## Dnajc11, DnaJ homolog subfamily C member 11, Mus musculus (entries 1 to 189 of 378)

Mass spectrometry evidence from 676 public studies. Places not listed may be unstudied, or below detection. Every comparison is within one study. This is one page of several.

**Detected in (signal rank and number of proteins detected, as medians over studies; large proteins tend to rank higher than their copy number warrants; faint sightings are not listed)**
* NSC-34 cells [rank 410 of 6300 (1 study)]
* N9 microglia [rank 550 of 6300 (1 study)]
* primary neurons [rank 660 of 9200 (1 study)]
* activated CD4+ T cells [rank 570 of 4600 (2 studies, 410 to 720)]
* skeletal muscle fibers [rank 340 of 1500 (3 studies, 320 to 500)]
* diaphragm [rank 800 of 6100 (1 study)]
* gastric epithelial cells [rank 680 of 4400 (1 study)]
* quadriceps muscle [rank 590 of 3100 (3 studies, 350 to 850)]
* mini-oocytes [rank 930 of 6000 (1 study)]
* colon epithelium (Mus musculus with Citrobacter rodentium) [rank 1000 of 6300 (1 study)]
* cardiomyocytes [rank 550 of 1800 (3 studies, 420 to 710)]
* femur [rank 1100 of 6200 (1 study)]
* forearm bone [rank 1100 of 6400 (1 study)]
* soleus muscle [rank 970 of 4800 (5 studies, 600 to 1300)]
* cultured hippocampal neurons [rank 930 of 4400 (1 study)]
* hepatocytes [rank 880 of 3900 (5 studies, 580 to 2100)]
* left atrium [rank 1000 of 5300 (2 studies, 950 to 1100)]
* pelvis [rank 1100 of 6100 (1 study)]
* right ventricle [rank 1000 of 4800 (4 studies, 930 to 1100)]
* left ventricle [rank 1000 of 4800 (5 studies, 620 to 1400)]
* thalamus [rank 1400 of 8800 (1 study)]
* naive CD4+ T cells [rank 970 of 4200 (2 studies, 850 to 1100)]
* dentate gyrus [rank 930 of 3800 (2 studies, 780 to 1100)]
* cortical astrocytes [rank 1200 of 6500 (1 study)]
* IMG microglial cells [rank 1400 of 7700 (2 studies, 1200 to 1600)]
* right atrium [rank 1200 of 5500 (2 studies, 1100 to 1300)]
* prefrontal cortex [rank 1200 of 5600 (4 studies, 940 to 1500)]
* heart left ventricle [rank 860 of 2900 (7 studies, 480 to 1400)]
* pluripotent stem cells [rank 1400 of 7000 (1 study)]
* heart [rank 1000 of 3800 (30 studies, middle half 750 to 1200)]
* brown adipose tissue [rank 1000 of 3800 (12 studies, middle half 930 to 1200)]
* reticulocytes [rank 740 of 2000 (1 study)]
* Neuro-2a cells [rank 1200 of 5200 (4 studies, 1200 to 1800)]
* hippocampal neurons [rank 1500 of 7300 (2 studies)]
* adipose tissue [rank 1400 of 6500 (1 study)]
* kidney tubules [rank 1400 of 6100 (2 studies, 1100 to 1700)]
* neural retina [rank 1400 of 6200 (2 studies, 1300 to 1500)]
* hematopoietic progenitor cells [rank 1500 of 6600 (1 study)]
* primary hepatocytes [rank 1300 of 4900 (2 studies, 1000 to 1500)]
* liver [rank 1300 of 4900 (82 studies, middle half 1100 to 1600)]
* intestinal epithelial cells [rank 1600 of 7300 (1 study)]
* calvaria [rank 1300 of 4600 (1 study)]
* brain [rank 1400 of 5100 (39 studies, middle half 1100 to 1700)]
* spinal cord [rank 1100 of 3300 (3 studies, 1100 to 2100)]
* spinal cord stem cell cultures [rank 1400 of 4900 (1 study)]
* striatum [rank 1500 of 6100 (6 studies, 240 to 1800)]
* retina [rank 1300 of 4500 (12 studies, middle half 1000 to 1700)]
* sperm [rank 1300 of 4200 (3 studies, 650 to 1500)]
* BV-2 cells [rank 1600 of 6100 (4 studies, 1400 to 1900)]
* glomeruli [rank 2000 of 9700 (1 study)]
* ovary [rank 1700 of 6900 (2 studies, 1500 to 1900)]
* macrophages [rank 1500 of 5500 (2 studies, 1200 to 1800)]
* cerebral cortex [rank 1400 of 4800 (14 studies, middle half 950 to 1700)]
* colon epithelial cells [rank 1400 of 4700 (5 studies, 870 to 1500)]
* MIN6 cells [rank 1900 of 8300 (1 study)]
* testis [rank 1500 of 5500 (8 studies, middle half 1300 to 1700)]
* MII oocytes [rank 1500 of 5200 (3 studies, 1500 to 3000)]
* hypothalamus [rank 1600 of 6200 (6 studies, 570 to 2100)]
* mixed forebrain culture [rank 1200 of 3300 (1 study)]
* kidney glomerulus [rank 2000 of 8800 (1 study)]
* hippocampus [rank 1400 of 4400 (38 studies, middle half 1300 to 1600)]
* gastrocnemius muscle [rank 1200 of 3400 (5 studies, 930 to 2100)]
* activated B cells [rank 1900 of 7800 (2 studies, 1700 to 2000)]
* C2C12 myotubes [rank 1300 of 3800 (3 studies, 930 to 1500)]
* preCFU-E bone marrow progenitors [rank 1400 of 4400 (1 study)]
* brainstem [rank 1500 of 5000 (2 studies, 1300 to 1700)]
* thoracic aorta [rank 1900 of 7900 (1 study)]
* muscle satellite cells [rank 1100 of 2700 (1 study)]
* blastocyst [rank 1400 of 4300 (4 studies, 1200 to 1500)]
* full-grown oocytes [rank 1300 of 3800 (2 studies, 970 to 1700)]
* T cells [rank 1700 of 6100 (3 studies, 1500 to 2300)]
* immortalized bone marrow-derived macrophages [rank 1700 of 5700 (2 studies, 1400 to 1900)]
* KP-1 cells [rank 1300 of 3600 (1 study)]
* tibialis anterior muscle [rank 990 of 2000 (3 studies, 740 to 1200)]
* aorta [rank 1400 of 4200 (2 studies, 510 to 2400)]
* kidney [rank 1600 of 5200 (24 studies, middle half 1400 to 1800)]
* muscle-tendon junction [rank 1300 of 3400 (1 study)]
* granulosa cells [rank 1300 of 3200 (1 study)]
* Purkinje cells [rank 1200 of 2600 (1 study)]
* primary myoblasts [rank 1600 of 5000 (2 studies, 1300 to 1900)]
* embryonic stem cells [rank 1600 of 4900 (26 studies, middle half 1400 to 1900)]
* Y1 cells [rank 1300 of 3400 (1 study)]
* induced regulatory T cells [rank 1400 of 3800 (1 study)]
* pancreas [rank 2000 of 7400 (2 studies, 1900 to 2000)]
* spermatocytes [rank 1900 of 7000 (1 study)]
* subcutaneous adipose tissue [rank 2200 of 8700 (1 study)]
* round spermatids [rank 1800 of 6100 (2 studies, 1700 to 2000)]
* 8-cell embryo [rank 1500 of 3900 (2 studies, 1400 to 1500)]
* skeletal muscle [rank 1400 of 3600 (13 studies, middle half 1200 to 1800)]
* nucleus accumbens [rank 1000 of 1900 (1 study)]
* forebrain excitatory neurons [rank 1600 of 4700 (1 study)]
* CGR8 cells [rank 1800 of 6000 (1 study)]
* blood progenitor cells [rank 2200 of 8300 (1 study)]
* LM3 cells [rank 1800 of 5800 (1 study)]
* cerebellum [rank 1400 of 3600 (11 studies, middle half 840 to 1800)]
* cortical neurons [rank 1800 of 5500 (7 studies, 630 to 2200)]
* embryo head [rank 2100 of 7400 (1 study)]
* heart infarct border zone [rank 1300 of 2900 (1 study)]
* Hoxb8-FL cells [rank 1200 of 2600 (1 study)]
* CT26 cells [rank 1100 of 2100 (1 study)]
* astrocytes [rank 2000 of 6800 (2 studies, 1400 to 2600)]
* ventral tegmental area [rank 1400 of 3200 (1 study)]
* cytotoxic T cells [rank 2000 of 6600 (5 studies, 1700 to 2400)]
* corpus callosum [rank 1800 of 5100 (2 studies, 1400 to 2200)]
* retinal progenitor cells [rank 1700 of 4700 (1 study)]
* Th17 cells [rank 1700 of 4600 (2 studies, 1300 to 2100)]
* hippocampal CA pyramidal cell layer [rank 1500 of 3800 (1 study)]
* muscle [rank 1500 of 3500 (2 studies)]
* 4-cell embryo [rank 1500 of 3600 (2 studies, 1300 to 1700)]
* spleen B cells [rank 1900 of 5900 (2 studies, 1800 to 2100)]
* Ba/F3 cells [rank 1800 of 4900 (3 studies, 1700 to 2000)]
* lymph node T cells [rank 2100 of 7000 (1 study)]
* epididymal white adipose tissue [rank 1900 of 5500 (4 studies, 1300 to 2400)]
* oocytes [rank 1500 of 3700 (3 studies, 1500 to 2000)]
* MEF cells [rank 1800 of 5100 (1 study)]
* KPK cells [rank 1600 of 3700 (1 study)]
* B16-F10 cells [rank 2200 of 7400 (1 study)]
* gastruloids [rank 1800 of 5000 (1 study)]
* superior mesenteric artery [rank 1300 of 2400 (1 study)]
* stomach [rank 2300 of 7700 (3 studies, 2200 to 2700)]
* jejunum [rank 1900 of 5400 (3 studies, 1300 to 2300)]
* cortex [rank 1700 of 4200 (3 studies, 1100 to 3600)]
* tenocytes [rank 2100 of 6200 (1 study)]
* medial prefrontal cortex [rank 1300 of 2400 (1 study)]
* ML-1 cells [rank 2200 of 7000 (1 study)]
* MH22a cells [rank 2100 of 6300 (1 study)]
* olfactory bulb [rank 1600 of 3600 (3 studies, 1500 to 1800)]
* motor cortex [rank 1200 of 2100 (1 study)]
* forebrain [rank 2300 of 7600 (1 study)]
* frontal cortex [rank 2000 of 5400 (2 studies, 1500 to 2400)]
* somites [rank 2300 of 7500 (1 study)]
* cancer-associated fibroblasts [rank 2000 of 5500 (1 study)]
* distal colon [rank 2100 of 6000 (1 study)]
* brain endothelial cells [rank 1800 of 4300 (5 studies, 100 to 2300)]
* small intestine epithelium [rank 1800 of 4200 (2 studies, 1700 to 1900)]
* CD8+ T cells [rank 2200 of 6600 (13 studies, middle half 2000 to 2800)]
* thymus [rank 2400 of 7800 (3 studies, 2400 to 3000)]
* sciatic nerve [rank 2300 of 6700 (4 studies, 1800 to 2900)]
* head [rank 2100 of 5800 (1 study)]
* intestinal organoids [rank 2000 of 5300 (2 studies, 1900 to 2200)]
* osteoclasts [rank 1600 of 3400 (1 study)]
* RAW264.7 cells (Mus musculus with Streptococcus suis) [rank 1500 of 2800 (1 study)]
* preosteoclasts [rank 2100 of 5600 (1 study)]
* intestine [rank 2400 of 7600 (3 studies, 990 to 3400)]
* preMegE bone marrow progenitors [rank 1800 of 4200 (1 study)]
* cortico-hippocampal neurons [rank 1700 of 3800 (1 study)]
* glomerulus [rank 2000 of 5100 (4 studies, 1600 to 3600)]
* embryonic fibroblasts [rank 2200 of 6400 (18 studies, middle half 2000 to 2900)]
* anterior presomitic mesoderm [rank 2400 of 7500 (1 study)]
* LLC cells [rank 2100 of 5500 (1 study)]
* proximal colon [rank 2200 of 5900 (1 study)]
* ileum [rank 2200 of 6100 (1 study)]
* morula [rank 1900 of 4300 (2 studies, 1500 to 2200)]
* submandibular gland [rank 1800 of 3900 (1 study)]
* alveolar type 2 cells [rank 1800 of 3700 (1 study)]
* colon [rank 1900 of 4400 (8 studies, middle half 1500 to 2200)]
* dorsal root ganglion [rank 2600 of 7900 (3 studies, 1900 to 2700)]
* bone marrow inflammatory monocytes [rank 2400 of 6700 (1 study)]
* activated splenocytes [rank 2100 of 5000 (1 study)]
* reprogrammed hepatocytes [rank 1800 of 3800 (1 study)]
* mIMCD-3 cells [rank 2100 of 5100 (2 studies, 1900 to 2300)]
* bone marrow pro/pre-B cells [rank 1900 of 4200 (1 study)]
* C2C12 cells [rank 2300 of 6100 (2 studies, 2100 to 2500)]
* paw skin [rank 2500 of 6900 (2 studies, 2000 to 2900)]
* spinal cord macrophages [rank 2700 of 8400 (1 study)]
* dentate gyrus granule cell layer [rank 1800 of 3700 (1 study)]
* Th2 cells [rank 2500 of 7200 (2 studies, 1800 to 3200)]
* embryo [rank 2200 of 5400 (2 studies, 1900 to 2400)]
* spermatogonia [rank 2300 of 5900 (2 studies, 2300 to 2400)]
* pancreatic cancer organoids [rank 2200 of 5100 (1 study)]
* BMA3.1A7 cells [rank 2200 of 5500 (1 study)]
* J774A.1 cells [rank 2300 of 5900 (1 study)]
* small intestine [rank 2400 of 6000 (2 studies, 2000 to 2800)]
* pancreatic epithelial cells [rank 2200 of 5400 (1 study)]
* 1-cell embryo [rank 1500 of 2500 (1 study)]
* Paneth cells (Mus musculus with Salmonella enterica) [rank 2100 of 4600 (1 study)]
* fibroblasts [rank 2400 of 6400 (2 studies, 2200 to 2600)]
* spleen [rank 2500 of 6600 (11 studies, middle half 1900 to 2700)]
* lymph node fibroblastic reticular cells [rank 1600 of 2800 (1 study)]
* podocytes [rank 2300 of 5500 (2 studies, 1700 to 2900)]
* pre-B cells [rank 1700 of 3100 (1 study)]
* MutuDC cells [rank 2500 of 6400 (1 study)]
* visceral adipose tissue [rank 2500 of 6300 (2 studies, 2400 to 2500)]
* Paneth cells [rank 2100 of 4600 (1 study)]
* lung fibroblasts [rank 2600 of 7100 (1 study)]
* 2-cell embryo [rank 1500 of 2200 (1 study)]
* bone marrow [rank 2500 of 6200 (3 studies, 1700 to 2700)]
* liver endothelial cells [rank 2000 of 4100 (1 study)]
* intestinal crypts [rank 2000 of 3800 (2 studies, 1200 to 2700)]